**A0A0D9RUA5 (L-lactate dehydrogenase) in Chlorocebus sabaeus**

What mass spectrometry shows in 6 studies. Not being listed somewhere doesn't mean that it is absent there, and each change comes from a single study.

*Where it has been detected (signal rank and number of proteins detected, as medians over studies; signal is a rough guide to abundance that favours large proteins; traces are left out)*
- COS-7 cells  #140 of 7900 (1 study)
- Vero E6 cells (Chlorocebus sabaeus with Severe acute respiratory syndrome coronavirus 2)  #460 of 1600 (5 studies, 270 to 1800)
- Vero E6 cells  #1800 of 6100 (1 study)